HRD3 – ERAD-associated E3 ubiquitin-protein ligase component HRD3, Oryza sativa

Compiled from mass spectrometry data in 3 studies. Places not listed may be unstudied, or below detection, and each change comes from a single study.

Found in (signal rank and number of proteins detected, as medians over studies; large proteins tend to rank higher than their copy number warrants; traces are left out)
seed  #2300 of 6000 (1 study)
leaf  #2700 of 6200 (3 studies, 760 to 3600)

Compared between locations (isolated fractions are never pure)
seed vs leaf — Oryza sativa — 1.8-fold higher (n=3)